**Pyrophosphate--fructose 6-phosphate 1-phosphotransferase subunit alpha (LOC100819847), Glycine max [I1ND14]**

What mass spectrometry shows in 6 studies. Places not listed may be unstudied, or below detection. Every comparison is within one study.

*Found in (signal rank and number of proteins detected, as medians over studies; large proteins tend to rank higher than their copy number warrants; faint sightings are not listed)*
• alternative protein food	rank 510 of 4300 (1 study)
• radicle	rank 940 of 3100 (1 study)
• root	rank 2200 of 5500 (1 study)
• seed	rank 2000 of 3500 (1 study)
• leaf	rank 2500 of 4500 (2 studies, 1300 to 3800)